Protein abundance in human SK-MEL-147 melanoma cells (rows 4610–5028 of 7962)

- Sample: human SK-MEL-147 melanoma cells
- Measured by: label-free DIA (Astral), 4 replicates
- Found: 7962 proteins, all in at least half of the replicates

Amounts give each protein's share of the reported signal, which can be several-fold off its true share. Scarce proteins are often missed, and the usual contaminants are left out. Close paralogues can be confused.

| gene name | share (ppm) | seen in |
| --- | --- | --- |
| C3orf70 | 13 | 2/4 |
| HMMR | 13 | 4/4 |
| KCTD9 | 13 | 4/4 |
| SLC25A17 | 13 | 4/4 |
| AFTPH | 13 | 4/4 |
| HDAC6 | 13 | 4/4 |
| ASCC2 | 13 | 4/4 |
| ECT2 | 13 | 4/4 |
| UBE2G1 | 13 | 4/4 |
| CCDC134 | 13 | 4/4 |
| TRIM24 | 13 | 4/4 |
| GUSB | 13 | 4/4 |
| ATE1 | 13 | 4/4 |
| MED19 | 13 | 4/4 |
| MTCL2 | 13 | 4/4 |
| GK/GK3 | 13 | 4/4 |
| PRKAB1 | 13 | 4/4 |
| VPS37B | 13 | 4/4 |
| MFN1 | 13 | 4/4 |
| VPS37A | 13 | 4/4 |
| TSPAN13 | 13 | 4/4 |
| FOXJ3 | 13 | 4/4 |
| GNAI1 | 13 | 4/4 |
| WDR62 | 13 | 4/4 |
| MRPL43 | 13 | 4/4 |
| DPP7 | 13 | 4/4 |
| TCEAL4 | 13 | 4/4 |
| SLFN5 | 13 | 4/4 |
| MLST8 | 13 | 4/4 |
| HYI | 13 | 4/4 |
| EZH2 | 13 | 4/4 |
| FAM210A | 13 | 4/4 |
| ATG3 | 13 | 4/4 |
| RPS6KA5 | 13 | 4/4 |
| GNPAT | 13 | 4/4 |
| WARS2 | 13 | 4/4 |
| MAPK8 | 13 | 4/4 |
| VPS26C | 13 | 4/4 |
| SHMT1 | 13 | 4/4 |
| BLOC1S4 | 13 | 4/4 |
| SUDS3 | 13 | 4/4 |
| NME4 | 13 | 4/4 |
| WDCP | 13 | 4/4 |
| R3HCC1 | 12 | 4/4 |
| UEVLD | 12 | 4/4 |
| THTPA | 12 | 4/4 |
| RABEPK | 12 | 4/4 |
| MTMR12 | 12 | 4/4 |
| CYTH2 | 12 | 4/4 |
| CSNK1E | 12 | 4/4 |
| CMTM3 | 12 | 4/4 |
| PLEKHO2 | 12 | 4/4 |
| CRYBG3 | 12 | 4/4 |
| SIPA1 | 12 | 4/4 |
| PSMG4 | 12 | 4/4 |
| DICER1 | 12 | 4/4 |
| ARAP3 | 12 | 4/4 |
| AP1S2 | 12 | 4/4 |
| ARB2A | 12 | 4/4 |
| SCRN2 | 12 | 4/4 |
| XIAP | 12 | 4/4 |
| EP300 | 12 | 4/4 |
| ARFGAP3 | 12 | 4/4 |
| STK38L | 12 | 4/4 |
| TMPPE | 12 | 4/4 |
| TCIRG1 | 12 | 4/4 |
| PUS3 | 12 | 4/4 |
| ANO6 | 12 | 4/4 |
| NRGN | 12 | 4/4 |
| CNOT11 | 12 | 4/4 |
| ARHGAP29 | 12 | 4/4 |
| PIK3CD | 12 | 4/4 |
| ERCC3 | 12 | 4/4 |
| MSTO1 | 12 | 4/4 |
| ATAT1 | 12 | 4/4 |
| NCAPH2 | 12 | 4/4 |
| CCDC51 | 12 | 3/4 |
| TFCP2 | 12 | 4/4 |
| TRMU | 12 | 4/4 |
| FCHO2 | 12 | 4/4 |
| CCN2 | 12 | 4/4 |
| SRGAP1 | 12 | 4/4 |
| FNBP1 | 12 | 4/4 |
| SPAG9 | 12 | 4/4 |
| GPATCH1 | 12 | 4/4 |
| SCML2 | 12 | 4/4 |
| NVL | 12 | 4/4 |
| CASP2 | 12 | 4/4 |
| WDR48 | 12 | 4/4 |
| ASB9 | 12 | 4/4 |
| LIMD1 | 12 | 4/4 |
| SKA1 | 12 | 4/4 |
| SPINDOC | 12 | 4/4 |
| AFAP1 | 12 | 4/4 |
| INTS5 | 12 | 4/4 |
| IAH1 | 12 | 4/4 |
| WDR83 | 12 | 4/4 |
| NHERF2 | 12 | 4/4 |
| TRAPPC11 | 12 | 4/4 |
| SLC25A19 | 12 | 4/4 |
| MINPP1 | 12 | 4/4 |
| CLMN | 12 | 4/4 |
| ZFAND5 | 12 | 4/4 |
| TBK1 | 12 | 4/4 |
| ALDH5A1 | 12 | 4/4 |
| SACS | 12 | 4/4 |
| ZNF512B | 12 | 4/4 |
| VIPAS39 | 12 | 4/4 |
| RAB5B | 12 | 4/4 |
| CEMIP2 | 12 | 4/4 |
| THADA | 12 | 4/4 |
| DPY19L1 | 12 | 4/4 |
| HBEGF | 12 | 4/4 |
| NUDT8 | 12 | 3/4 |
| BRF1 | 12 | 4/4 |
| RAPH1 | 12 | 4/4 |
| KDM3A | 12 | 4/4 |
| OGFOD3 | 12 | 4/4 |
| COL4A2 | 12 | 4/4 |
| CKB | 12 | 4/4 |
| PGM2L1 | 12 | 4/4 |
| FAM114A1 | 12 | 4/4 |
| ACTA1/ACTG2/ACTA2 | 12 | 4/4 |
| WWTR1 | 12 | 4/4 |
| EMC3 | 12 | 4/4 |
| CISD3 | 12 | 4/4 |
| NDUFAF3 | 12 | 4/4 |
| MT-CYB | 12 | 4/4 |
| INO80E | 12 | 3/4 |
| TRMT11 | 12 | 4/4 |
| MED24 | 12 | 4/4 |
| FRA10AC1 | 12 | 4/4 |
| RNF213 | 12 | 4/4 |
| MTFR1 | 12 | 4/4 |
| FARS2 | 12 | 4/4 |
| FLYWCH2 | 12 | 4/4 |
| NFYA | 12 | 4/4 |
| PAX6 | 12 | 4/4 |
| NFATC2IP | 12 | 4/4 |
| CENPF | 12 | 4/4 |
| BRAP | 12 | 4/4 |
| MLPH | 12 | 4/4 |
| ATG4B | 12 | 4/4 |
| MORC2 | 12 | 4/4 |
| NARS2 | 12 | 4/4 |
| BTG3 | 12 | 3/4 |
| MICAL2 | 12 | 4/4 |
| RALBP1 | 12 | 4/4 |
| IPO8 | 12 | 4/4 |
| RAB2B | 12 | 4/4 |
| TAF9 | 12 | 4/4 |
| SIPA1L3 | 12 | 4/4 |
| FCHSD1 | 12 | 4/4 |
| ZNF706 | 12 | 4/4 |
| CYB5R4 | 12 | 4/4 |
| IQGAP2 | 12 | 2/4 |
| PDRG1 | 12 | 4/4 |
| QPCTL | 12 | 4/4 |
| ZWILCH | 12 | 4/4 |
| USP19 | 12 | 4/4 |
| YOD1 | 12 | 4/4 |
| TTC5 | 12 | 4/4 |
| MTERF3 | 12 | 4/4 |
| AFF4 | 12 | 4/4 |
| NEMP1 | 12 | 4/4 |
| LAMB2 | 12 | 4/4 |
| CUX1 | 12 | 4/4 |
| IPO13 | 12 | 4/4 |
| PLGRKT | 12 | 4/4 |
| PLSCR1 | 12 | 4/4 |
| PANK4 | 12 | 4/4 |
| CRABP2 | 12 | 4/4 |
| C1orf198 | 12 | 4/4 |
| HMCES | 12 | 4/4 |
| CARNMT1 | 11 | 4/4 |
| TFAP4 | 11 | 4/4 |
| RUSF1 | 11 | 4/4 |
| WDR47 | 11 | 4/4 |
| YES1 | 11 | 4/4 |
| ZNF346 | 11 | 4/4 |
| RNGTT | 11 | 4/4 |
| EEF1AKMT2 | 11 | 4/4 |
| CBS | 11 | 4/4 |
| TRAPPC14 | 11 | 3/4 |
| PTDSS2 | 11 | 4/4 |
| DTNBP1 | 11 | 4/4 |
| B4GALT1 | 11 | 4/4 |
| ARMH3 | 11 | 4/4 |
| WFS1 | 11 | 4/4 |
| PCIF1 | 11 | 4/4 |
| LIPA | 11 | 4/4 |
| CACHD1 | 11 | 4/4 |
| PARG | 11 | 4/4 |
| LDAH | 11 | 4/4 |
| INTS1 | 11 | 4/4 |
| ANXA2P2 | 11 | 4/4 |
| TNFAIP2 | 11 | 4/4 |
| CDK5RAP1 | 11 | 4/4 |
| ARL15 | 11 | 4/4 |
| ACTR5 | 11 | 4/4 |
| ASB6 | 11 | 4/4 |
| ZSWIM8 | 11 | 4/4 |
| B4GAT1 | 11 | 4/4 |
| BRPF1 | 11 | 4/4 |
| VPS39 | 11 | 4/4 |
| TMEM161A | 11 | 4/4 |
| HAUS8 | 11 | 4/4 |
| NDUFB9 | 11 | 4/4 |
| RALGAPB | 11 | 4/4 |
| ACSF3 | 11 | 4/4 |
| ZNF428 | 11 | 4/4 |
| SIL1 | 11 | 4/4 |
| OBI1 | 11 | 4/4 |
| DENND10/DENND10P1 | 11 | 4/4 |
| RABGEF1 | 11 | 4/4 |
| CBLL1 | 11 | 4/4 |
| UBXN4 | 11 | 4/4 |
| HEATR5B | 11 | 4/4 |
| VPS50 | 11 | 4/4 |
| YPEL5 | 11 | 4/4 |
| SNUPN | 11 | 4/4 |
| UHRF2 | 11 | 4/4 |
| TAF1 | 11 | 4/4 |
| NAA20 | 11 | 4/4 |
| PPP2R2D | 11 | 4/4 |
| COBLL1 | 11 | 4/4 |
| COA6 | 11 | 4/4 |
| ANO10 | 11 | 4/4 |
| TTF2 | 11 | 4/4 |
| RIOK3 | 11 | 4/4 |
| GTF2H1 | 11 | 4/4 |
| FAM76A | 11 | 4/4 |
| PIK3R2 | 11 | 4/4 |
| ATP6V0A1 | 11 | 4/4 |
| SMYD2 | 11 | 4/4 |
| CERS5 | 11 | 4/4 |
| FLRT3 | 11 | 4/4 |
| TRAPPC12 | 11 | 4/4 |
| NUDT16 | 11 | 4/4 |
| MED23 | 11 | 4/4 |
| OVOS1 | 11 | 4/4 |
| MED12 | 11 | 4/4 |
| DYNC2H1 | 11 | 4/4 |
| EP400 | 11 | 4/4 |
| SGPP1 | 11 | 4/4 |
| WASHC1/WASH2P/WASH3P | 11 | 4/4 |
| BCL2L13 | 11 | 4/4 |
| ZNF687 | 11 | 4/4 |
| JMJD8 | 11 | 4/4 |
| CHTF8 | 11 | 4/4 |
| TAF6 | 11 | 4/4 |
| PCBD2 | 11 | 4/4 |
| KCTD12 | 11 | 4/4 |
| MFSD1 | 11 | 4/4 |
| HAUS3 | 11 | 4/4 |
| GLE1 | 11 | 4/4 |
| UBP1 | 11 | 4/4 |
| NSMCE4A | 11 | 4/4 |
| ACSS1 | 11 | 4/4 |
| SLMAP | 11 | 4/4 |
| TAF4 | 11 | 4/4 |
| PFKFB2 | 11 | 4/4 |
| MECP2 | 11 | 4/4 |
| CBL | 11 | 4/4 |
| SRCAP | 11 | 4/4 |
| ARMC9 | 11 | 4/4 |
| MRPS10 | 11 | 4/4 |
| INTS8 | 11 | 4/4 |
| RFX5 | 11 | 4/4 |
| WDR73 | 11 | 4/4 |
| DHRS7B | 11 | 4/4 |
| TEX30 | 11 | 4/4 |
| ADAM17 | 11 | 4/4 |
| NDUFAF1 | 11 | 4/4 |
| RPS6KA4 | 11 | 4/4 |
| ANKLE2 | 11 | 4/4 |
| LGALS8 | 11 | 4/4 |
| EML1 | 11 | 4/4 |
| C18orf21 | 11 | 4/4 |
| CEP250 | 11 | 4/4 |
| FCSK | 11 | 4/4 |
| ARMCX1 | 11 | 4/4 |
| VANGL1 | 11 | 4/4 |
| DSN1 | 11 | 4/4 |
| ABCC1 | 11 | 4/4 |
| PRPF39 | 11 | 4/4 |
| TRIM16 | 11 | 4/4 |
| EAPP | 11 | 4/4 |
| TIMM22 | 11 | 4/4 |
| TNFRSF10B | 11 | 4/4 |
| TLE3 | 11 | 4/4 |
| IFT74 | 11 | 4/4 |
| ATR | 11 | 4/4 |
| CDK16 | 11 | 4/4 |
| MORF4L1 | 11 | 4/4 |
| DSCC1 | 11 | 4/4 |
| CKAP2L | 11 | 4/4 |
| KCT2 | 11 | 4/4 |
| ADD3 | 11 | 4/4 |
| CLCC1 | 11 | 4/4 |
| WFIKKN2 | 11 | 3/4 |
| UBA7 | 11 | 4/4 |
| SMARCA2 | 11 | 4/4 |
| TANGO6 | 11 | 4/4 |
| SUMO1 | 11 | 4/4 |
| BICD1 | 11 | 4/4 |
| NAA40 | 11 | 4/4 |
| CNOT4 | 11 | 4/4 |
| FARP1 | 11 | 4/4 |
| AURKA | 11 | 4/4 |
| CENPH | 11 | 4/4 |
| FRMD5 | 11 | 4/4 |
| NDUFB8 | 11 | 4/4 |
| MFGE8 | 11 | 4/4 |
| UPF3B | 11 | 4/4 |
| JUNB | 11 | 4/4 |
| PHF2 | 11 | 4/4 |
| TRUB2 | 11 | 4/4 |
| BCL7A | 11 | 2/4 |
| HDDC2 | 11 | 4/4 |
| NTHL1 | 11 | 4/4 |
| PASK | 11 | 4/4 |
| TST | 11 | 4/4 |
| TMEM63B | 11 | 3/4 |
| COMMD6 | 11 | 4/4 |
| CTU2 | 11 | 4/4 |
| KBTBD4 | 11 | 4/4 |
| MICAL3 | 11 | 4/4 |
| RAB39A | 11 | 4/4 |
| PPP4R3B | 11 | 4/4 |
| C1orf122 | 10 | 4/4 |
| UBFD1 | 10 | 4/4 |
| NUP210 | 10 | 4/4 |
| HTT | 10 | 4/4 |
| PIP4P1 | 10 | 4/4 |
| RPS6KB1 | 10 | 4/4 |
| OSBPL3 | 10 | 4/4 |
| MAFG | 10 | 4/4 |
| NF1 | 10 | 4/4 |
| TASOR2 | 10 | 4/4 |
| PKP2 | 10 | 4/4 |
| DNAJC21 | 10 | 4/4 |
| CD274 | 10 | 4/4 |
| GLIPR1 | 10 | 4/4 |
| MND1 | 10 | 4/4 |
| IFI35 | 10 | 4/4 |
| PPP2R3A | 10 | 4/4 |
| ARHGAP31 | 10 | 4/4 |
| NDUFAB1 | 10 | 4/4 |
| RBM15B | 10 | 4/4 |
| SPATC1L | 10 | 2/4 |
| ANTXR2 | 10 | 4/4 |
| PAXIP1 | 10 | 4/4 |
| GPRIN1 | 10 | 4/4 |
| CETN3 | 10 | 4/4 |
| PCNT | 10 | 4/4 |
| TCF20 | 10 | 4/4 |
| TNIP1 | 10 | 4/4 |
| PIK3CA | 10 | 4/4 |
| WDR76 | 10 | 4/4 |
| WIPF1 | 10 | 4/4 |
| DCAF16 | 10 | 2/4 |
| GGA3 | 10 | 4/4 |
| FNBP1L | 10 | 4/4 |
| INPP4B | 10 | 4/4 |
| BCKDHA | 10 | 4/4 |
| MTERF4 | 10 | 4/4 |
| MPP1 | 10 | 4/4 |
| HMOX1 | 10 | 4/4 |
| ATG5 | 10 | 4/4 |
| TRIM27 | 10 | 4/4 |
| OTUD5 | 10 | 4/4 |
| APEX2 | 10 | 4/4 |
| TOM1 | 10 | 4/4 |
| ACSS2 | 10 | 4/4 |
| NCBP2 | 10 | 4/4 |
| SLC25A29 | 10 | 4/4 |
| AURKAIP1 | 10 | 4/4 |
| ANKRD39 | 10 | 4/4 |
| C19orf47 | 10 | 4/4 |
| HAUS5 | 10 | 4/4 |
| RSBN1 | 10 | 4/4 |
| ANAPC5 | 10 | 4/4 |
| UXS1 | 10 | 4/4 |
| CEP78 | 10 | 4/4 |
| MMACHC | 10 | 4/4 |
| CPTP | 10 | 4/4 |
| STARD7 | 10 | 4/4 |
| DOCK5 | 10 | 4/4 |
| EXT2 | 10 | 4/4 |
| CEP131 | 10 | 4/4 |
| SYNE2 | 10 | 4/4 |
| ULK3 | 10 | 4/4 |
| SPEN | 10 | 4/4 |
| DDR2 | 10 | 4/4 |
| NTAN1 | 10 | 4/4 |
| HPS6 | 10 | 4/4 |
| POLR2D | 10 | 4/4 |
| SASH1 | 10 | 4/4 |
| JAM3 | 10 | 4/4 |
| SLC25A16 | 10 | 4/4 |
| HELZ2 | 10 | 4/4 |
| PRMT6 | 10 | 4/4 |
| STEEP1 | 10 | 4/4 |
| PHLDA3 | 10 | 4/4 |
| ELF1 | 10 | 4/4 |
| IFT81 | 10 | 3/4 |
| SMAD3 | 10 | 4/4 |
| ACAD8 | 10 | 4/4 |
| RAD1 | 10 | 4/4 |
| DNAJC16 | 10 | 4/4 |
| MAP3K4 | 10 | 4/4 |
| HIF1AN | 10 | 4/4 |
| TUT7 | 10 | 4/4 |
| EPB41 | 10 | 4/4 |
| ZNF217 | 10 | 4/4 |
| FAM177A1 | 10 | 4/4 |
| BCAR3 | 10 | 4/4 |
| SNAPC3 | 10 | 4/4 |